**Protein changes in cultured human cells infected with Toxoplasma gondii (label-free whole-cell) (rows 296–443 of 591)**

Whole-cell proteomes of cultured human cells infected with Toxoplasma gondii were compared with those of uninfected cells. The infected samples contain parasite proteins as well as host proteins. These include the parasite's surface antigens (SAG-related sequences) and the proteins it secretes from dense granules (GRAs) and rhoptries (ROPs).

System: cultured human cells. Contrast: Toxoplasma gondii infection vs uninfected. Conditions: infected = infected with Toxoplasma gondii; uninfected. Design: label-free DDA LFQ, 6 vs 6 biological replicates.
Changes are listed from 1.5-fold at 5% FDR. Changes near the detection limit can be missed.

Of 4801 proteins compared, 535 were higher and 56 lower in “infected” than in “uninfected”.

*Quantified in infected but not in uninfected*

| gene name | accession | description | matched species | replicates detected |
| --- | --- | --- | --- | --- |
| TGGT1_209600 | A0A125YSN2 | Uncharacterized protein | Toxoplasma gondii | 6/6 |
| TGGT1_261580 | A0A125YFR2 | Histone H2A | Toxoplasma gondii | 6/6 |
| TGGT1_220950 | S7ULI1 | Mitochondrial association factor 1 | Toxoplasma gondii | 6/6 |
| TGGT1_286580 | S7UP07 | Serine aminopeptidase S33 domain-containing protein | Toxoplasma gondii | 6/6 |
| TGGT1_244110 | S7UG11 | Nucleosome assembly protein (Nap) protein | Toxoplasma gondii | 6/6 |
| TGGT1_217740 | S7V1K3 | 3-oxoacyl-[acyl-carrier-protein] reductase | Toxoplasma gondii | 6/6 |
| TGGT1_310640 | A0A125YRW3 | Phosphorylase family protein | Toxoplasma gondii | 6/6 |
| TGGT1_311470 | S7W8Q7 | Rhoptry neck protein RON5 | Toxoplasma gondii | 6/6 |
| TGGT1_285870 | S7UNS7 | SAG-related sequence SRS20A | Toxoplasma gondii | 6/6 |
| TGGT1_320220 | S7UK06 | Putative ubiquinol cytochrome c oxidoreductase | Toxoplasma gondii | 6/6 |
| TGGT1_225930 | A0A125YV67 | Triosephosphate isomerase | Toxoplasma gondii | 6/6 |
| TGGT1_218820 | A0A125YFQ6 | Alba 2 | Toxoplasma gondii | 6/6 |
| TGGT1_242070 | A0A125YLM5 | cAMP-dependent protein kinase regulatory subunit | Toxoplasma gondii | 6/6 |
| TGGT1_208830 | A0A125YGU3 | Uncharacterized protein | Toxoplasma gondii | 6/6 |
| TGGT1_313380 | A0A125YKB3 | Uncharacterized protein | Toxoplasma gondii | 6/6 |
| TGGT1_309752 | A0A125YHZ3 | Succinate--CoA ligase [ADP-forming] subunit beta, mitochondrial | Toxoplasma gondii | 6/6 |
| TGGT1_236540 | S7URE6 | RNA recognition motif-containing protein | Toxoplasma gondii | 6/6 |
| TGGT1_235930 | A0A125YQ53 | Domain K-type RNA binding proteins family protein | Toxoplasma gondii | 6/6 |
| TGGT1_235970 | A0A125YRD1 | protein-synthesizing GTPase | Toxoplasma gondii | 6/6 |
| TGGT1_236650 | A0A125YWJ5 | RNA helicase | Toxoplasma gondii | 6/6 |
| TGGT1_202680 | A0A125YN38 | Putative peptidase M16, alpha subunit | Toxoplasma gondii | 6/6 |
| TGGT1_249780 | S7V0M9 | Cyclic phosphodiesterase-like protein | Toxoplasma gondii | 6/6 |
| TGGT1_319920 | S7UK76 | Dihydrolipoamide acetyltransferase component of pyruvate dehydrogenase complex | Toxoplasma gondii | 6/6 |
| TGGT1_294620 | A0A125YXE7 | Eukaryotic translation initiation factor 3 subunit C | Toxoplasma gondii | 6/6 |
| TGGT1_214290 | A0A125YQ11 | DJ-1 family protein | Toxoplasma gondii | 6/6 |
| TGGT1_313080 | S7W1K2 | Transmembrane protein | Toxoplasma gondii | 6/6 |
| TGGT1_272910 | S7V3B1 | T-complex protein 1 subunit delta | Toxoplasma gondii | 6/6 |
| TGGT1_269950 | S7V464 | Thioredoxin domain-containing protein | Toxoplasma gondii | 6/6 |
| TGGT1_312090 | A0A125YJR6 | Ribosomal protein RPL23 | Toxoplasma gondii | 6/6 |
| TGGT1_290040 | A0A125YP70 | L-dopachrome isomerase | Toxoplasma gondii | 6/6 |
| TGGT1_201390 | A0A125YZK3 | Transmembrane protein | Toxoplasma gondii | 5/6 |
| TGGT1_290600 | A0A125YS59 | Succinate--CoA ligase [ADP-forming] subunit alpha, mitochondrial | Toxoplasma gondii | 6/6 |
| TGGT1_310750 | S7W275 | Emp24/gp25L/p24 family protein | Toxoplasma gondii | 6/6 |
| TGGT1_273520 | A0A125YQR1 | Eukaryotic translation initiation factor 3 subunit E | Toxoplasma gondii | 6/6 |
| TGGT1_258660 | A0A125YKF2 | Rhoptry protein ROP6 | Toxoplasma gondii | 6/6 |
| TGGT1_219690 | S7WHY1 | Uncharacterized protein | Toxoplasma gondii | 6/6 |
| TGGT1_239740 | A0A125YJW1 | Dense granule protein GRA14 | Toxoplasma gondii | 6/6 |
| TGGT1_290950 | A0A125YSB0 | Clathrin heavy chain | Toxoplasma gondii | 6/6 |
| TGGT1_315320 | S7UMK1 | SAG-related sequence SRS52A | Toxoplasma gondii | 6/6 |
| TGGT1_318410 | A0A125YLR7 | Putative TCP-1 chaperonin | Toxoplasma gondii | 6/6 |
| TGGT1_306930 | S7W0V7 | proteasome endopeptidase complex | Toxoplasma gondii | 6/6 |
| TGGT1_300100 | S7UGV9 | Rhoptry neck protein RON2 | Toxoplasma gondii | 6/6 |
| TGGT1_229360 | S7V2K7 | transaldolase | Toxoplasma gondii | 6/6 |
| TGGT1_234190 | S7UVS8 | Serine hydroxymethyltransferase | Toxoplasma gondii | 6/6 |
| TGGT1_246540 | S7W9J5 | Cytochrome c1, heme protein | Toxoplasma gondii | 6/6 |
| TGGT1_248700 | S7WGS9 | Alveolin domain containing intermediate filament IMC12 | Toxoplasma gondii | 6/6 |
| TGGT1_301440 | S7UHK8 | non-specific serine/threonine protein kinase | Toxoplasma gondii | 6/6 |
| TGGT1_290290 | S7UQ93 | E1 ubiquitin-activating enzyme | Toxoplasma gondii | 6/6 |
| TGGT1_268950 | S7V5D6 | HTH La-type RNA-binding domain-containing protein | Toxoplasma gondii | 6/6 |
| TGGT1_232410 | A0A125YMM2 | PDI family protein | Toxoplasma gondii | 6/6 |
| TGGT1_289970 | S7UPY4 | Uncharacterized protein | Toxoplasma gondii | 6/6 |
| TGGT1_251500 | S7UZZ8 | Eukaryotic translation initiation factor 3 subunit H | Toxoplasma gondii | 6/6 |
| TGGT1_218780 | S7V1C2 | phosphoserine transaminase | Toxoplasma gondii | 6/6 |
| IMPDH | S7V320 | Inosine-5'-monophosphate dehydrogenase | Toxoplasma gondii | 6/6 |
| TGGT1_408800 | S7UZL9 | NTPase | Toxoplasma gondii | 6/6 |
| TGGT1_321520 | A0A125YW01 | CS domain-containing protein | Toxoplasma gondii | 6/6 |
| TGGT1_227948 | S7W5W7 | Peptidase M16 inactive domain-containing protein | Toxoplasma gondii | 6/6 |
| TGGT1_278990 | A0A125YTR2 | Putative phosphate carrier | Toxoplasma gondii | 6/6 |
| TGGT1_265530 | A0A125YR61 | RNA recognition motif-containing protein | Toxoplasma gondii | 6/6 |
| TGGT1_233140 | S7WJC8 | Deoxyuridine 5'-triphosphate nucleotidohydrolase | Toxoplasma gondii | 6/6 |
| TGGT1_297430 | S7UK03 | Chromatin target of PRMT1 protein C-terminal domain-containing protein | Toxoplasma gondii | 6/6 |
| TGGT1_229990 | A0A125YJ01 | T-complex protein 1 subunit alpha | Toxoplasma gondii | 6/6 |
| TGGT1_227810 | S7W5X8 | Rhoptry kinase family protein ROP11 (Incomplete catalytic triad) | Toxoplasma gondii | 6/6 |
| TGGT1_243960 | A0A125YLE0 | Nuclear transport factor 2 (Ntf2) domain-containing protein | Toxoplasma gondii | 6/6 |
| TGGT1_283850 | S7UMS7 | peptidylprolyl isomerase | Toxoplasma gondii | 6/6 |
| TGGT1_240060 | S7W054 | Uncharacterized protein | Toxoplasma gondii | 6/6 |
| TGGT1_235540 | A0A125YH35 | Putative eukaryotic initiation factor-2 beta | Toxoplasma gondii | 6/6 |
| TGGT1_224060 | A0A125YVC0 | protein disulfide-isomerase | Toxoplasma gondii | 6/6 |
| TGGT1_243710 | S7UFS3 | CCT-beta | Toxoplasma gondii | 6/6 |
| TGGT1_273460 | A0A125YVE2 | Eukaryotic translation initiation factor 3 subunit L | Toxoplasma gondii | 6/6 |
| TGGT1_263320 | S7WDJ3 | Uncharacterized protein | Toxoplasma gondii | 6/6 |
| TGGT1_286090 | A0A125YYZ3 | Putative translation initiation factor SUI1 | Toxoplasma gondii | 6/6 |
| TGGT1_214770 | S7W5S1 | Putative small GTP binding protein rab1a | Toxoplasma gondii | 6/6 |
| TGGT1_297500 | S7UKY6 | T-complex protein 1 subunit eta | Toxoplasma gondii | 6/6 |
| TGGT1_295125 | S7UI50 | Rhoptry protein ROP4 | Toxoplasma gondii | 5/6 |
| TGGT1_300190 | A0A125YTT2 | Ribosomal protein RPL37A | Toxoplasma gondii | 6/6 |
| TGGT1_214790 | A0A125YXQ6 | Glycoprotein | Toxoplasma gondii | 6/6 |
| TGGT1_265450 | S7UI28 | Phosphotransferase | Toxoplasma gondii | 6/6 |
| TGGT1_239820 | A0A125YMY8 | D-3-phosphoglycerate dehydrogenase | Toxoplasma gondii | 6/6 |
| TGGT1_315610 | A0A125YNL0 | Uncharacterized protein | Toxoplasma gondii | 6/6 |
| EGR1 | P18146 | Early growth response protein 1 | Homo sapiens | 6/6 |
| TGGT1_224900 | A0A125YJX8 | Putative adenylate kinase | Toxoplasma gondii | 6/6 |
| TGGT1_264080 | A0A125YUQ8 | Acyl carrier protein | Toxoplasma gondii | 6/6 |
| TGGT1_207620 | S7VY56 | Pyridine nucleotide-disulfide oxidoreductase domain-containing protein | Toxoplasma gondii | 6/6 |
| TGGT1_217820 | A0A125YQU9 | Eukaryotic translation initiation factor 3 subunit M | Toxoplasma gondii | 6/6 |
| TGGT1_408820 | S7UZT8 | NTPase | Toxoplasma gondii | 6/6 |
| TGGT1_300260 | A0A125YPX4 | threonine--tRNA ligase | Toxoplasma gondii | 6/6 |
| TGGT1_287210 | A0A125YFE8 | Proteasome subunit alpha type-2 | Toxoplasma gondii | 6/6 |
| TGGT1_219750 | A0A125YIF4 | Putative cytochrome c | Toxoplasma gondii | 6/6 |
| TGGT1_263530 | S7UXE3 | 20 kDa chaperonin, chloroplastic | Toxoplasma gondii | 6/6 |
| TGGT1_271810 | S7V3U0 | Putative lanp | Toxoplasma gondii | 6/6 |
| TGGT1_239330 | A0A125YUV0 | Ribosomal protein L37 | Toxoplasma gondii | 6/6 |
| TGGT1_272660 | A0A125YVP4 | Inhibitor of cysteine protease 2 | Toxoplasma gondii | 6/6 |
| TGGT1_221620 | A0A125YYZ4 | Tubulin beta chain | Toxoplasma gondii | 6/6 |
| TGGT1_206470 | A0A125YH62 | Dihydrolipoyl dehydrogenase | Toxoplasma gondii | 6/6 |
| TGGT1_236570 | S7W5X6 | Lysine decarboxylase family protein | Toxoplasma gondii | 6/6 |
| TGGT1_278050 | S7V092 | Putative proteasome subunit alpha type 1 | Toxoplasma gondii | 6/6 |
| TGGT1_286630 | S7VWS3 | Redoxin domain-containing protein | Toxoplasma gondii | 6/6 |
| TGGT1_223140 | S7UK62 | tRNA binding domain-containing protein | Toxoplasma gondii | 6/6 |
| TGGT1_313230 | A0A125YGI2 | Eukaryotic translation initiation factor 2 subunit 1 | Toxoplasma gondii | 6/6 |
| TGGT1_311400 | S7UT11 | WD domain, G-beta repeat-containing protein | Toxoplasma gondii | 6/6 |
| TGGT1_305850 | A0A125YMV7 | RNA recognition motif-containing protein | Toxoplasma gondii | 6/6 |
| TGGT1_231080 | A0A125YR20 | Ribosomal protein RPL38 | Toxoplasma gondii | 6/6 |
| TGGT1_293180 | S7VXB8 | glutamate dehydrogenase (NADP(+)) | Toxoplasma gondii | 6/6 |
| TGGT1_259550 | A0A125YWG2 | Dihydropteroate synthase | Toxoplasma gondii | 6/6 |
| TGGT1_253820 | A0A125YVL0 | Immune mapped protein 2 N-terminal domain-containing protein | Toxoplasma gondii | 6/6 |
| TGGT1_279420 | S7UHN0 | Tsp1 domain TSP12 (Precursor),related protein | Toxoplasma gondii | 6/6 |
| TGGT1_223040 | A0A125YL08 | Uncharacterized protein | Toxoplasma gondii | 6/6 |
| TGGT1_223960 | A0A125YXU7 | Ubiquitin interaction motif family protein | Toxoplasma gondii | 6/6 |
| TGGT1_228170 | S7UX86 | Inner membrane complex protein IMC2A | Toxoplasma gondii | 6/6 |
| TGGT1_269180 | S7WKZ1 | MIF4G domain-containing protein | Toxoplasma gondii | 6/6 |
| TGGT1_205710 | A0A125YM18 | Lysine--tRNA ligase | Toxoplasma gondii | 6/6 |
| TGGT1_215430 | A0A125YME6 | Uncharacterized protein | Toxoplasma gondii | 6/6 |
| TGGT1_288500 | S7VY67 | FAD Malate-dehydrogenase (MDH-FAD) | Toxoplasma gondii | 6/6 |
| TGGT1_262720 | A0A125YPW3 | Eukaryotic translation initiation factor 4C | Toxoplasma gondii | 6/6 |
| TGGT1_263070 | S7WDT1 | non-specific serine/threonine protein kinase | Toxoplasma gondii | 6/6 |
| TGGT1_236950 | A0A125YVX4 | Uncharacterized protein | Toxoplasma gondii | 6/6 |
| TGGT1_213030 | S7UPA7 | Clathrin light chain | Toxoplasma gondii | 6/6 |
| TGGT1_232660 | S7WBV4 | Hsp70 interacting protein HIP | Toxoplasma gondii | 6/6 |
| TGGT1_313140 | S7W894 | isocitrate dehydrogenase (NADP(+)) | Toxoplasma gondii | 6/6 |
| TGGT1_226730 | S7UWQ3 | aconitate hydratase | Toxoplasma gondii | 6/6 |
| TGGT1_251680 | A0A125YGX3 | Putative histamine-releasing factor | Toxoplasma gondii | 6/6 |
| TGGT1_227970 | S7UX05 | Histone family DNA-binding protein | Toxoplasma gondii | 6/6 |
| TGGT1_310080 | S7USA9 | AMP-binding enzyme domain-containing protein | Toxoplasma gondii | 6/6 |
| TGGT1_312110 | S7UTI6 | Apicoplast-associated thioredoxin family protein Atrx1 | Toxoplasma gondii | 6/6 |
| TGGT1_289380 | S7UQS3 | Transmembrane protein | Toxoplasma gondii | 6/6 |
| TGGT1_236210 | S7W617 | Putative peptidase M16 family potein | Toxoplasma gondii | 6/6 |
| TGGT1_278530 | A0A125YYC2 | Putative multiprotein bridging factor type 1 family transcriptional co-activator | Toxoplasma gondii | 6/6 |
| TGGT1_215590 | A0A125YLN0 | Succinate dehydrogenase [ubiquinone] flavoprotein subunit, mitochondrial | Toxoplasma gondii | 6/6 |
| TGGT1_233100 | A0A125YWW3 | Prohibitin | Toxoplasma gondii | 6/6 |
| TGGT1_214350 | A0A125YQA5 | Obg-like ATPase 1 | Toxoplasma gondii | 6/6 |
| TGGT1_232280 | S7WBN4 | Immune mapped protein 2 N-terminal domain-containing protein | Toxoplasma gondii | 6/6 |
| TGGT1_289600 | A0A125YQI3 | Heat shock protein HSP29 | Toxoplasma gondii | 6/6 |
| TGGT1_204340 | A0A125YZ08 | Transmembrane protein | Toxoplasma gondii | 6/6 |
| TGGT1_289650 | A0A125YIU7 | phosphoenolpyruvate carboxykinase (ATP) | Toxoplasma gondii | 6/6 |
| TGGT1_206610 | S7UTU2 | Dihydrolipoamide acetyltransferase component of pyruvate dehydrogenase complex | Toxoplasma gondii | 6/6 |
| TGGT1_290200 | S7VXT3 | NAD/NADP octopine/nopaline dehydrogenase, alpha-helical domain-containing protein | Toxoplasma gondii | 6/6 |
| TGGT1_200360 | A0A125YRJ9 | Transmembrane protein | Toxoplasma gondii | 6/6 |
| TGGT1_256970 | S7WF08 | H(+)-transporting two-sector ATPase | Toxoplasma gondii | 6/6 |
| TGGT1_282055 | S7UW79 | protein-serine/threonine phosphatase | Toxoplasma gondii | 6/6 |
| TGGT1_280600 | S7W2N3 | Histidine--tRNA ligase, cytoplasmic | Toxoplasma gondii | 6/6 |
| TGGT1_321620 | A0A125YT61 | Dynamin-related protein DRPB | Toxoplasma gondii | 6/6 |
| TGGT1_275690 | S7UMM6 | Putative ClpB | Toxoplasma gondii | 6/6 |
| TGGT1_318160 | S7UKE9 | MSP (Major sperm protein) domain-containing protein | Toxoplasma gondii | 6/6 |
| TGGT1_247470 | A0A125YGZ6 | Nucleolar protein 56 | Toxoplasma gondii | 6/6 |
| TGGT1_285510 | A0A125YUZ2 | CHCH domain-containing protein | Toxoplasma gondii | 6/6 |
| TGGT1_248740 | S7V131 | Uncharacterized protein | Toxoplasma gondii | 6/6 |
| TGGT1_223410 | A0A125YS61 | Putative eukaryotic initiation factor-4E | Toxoplasma gondii | 6/6 |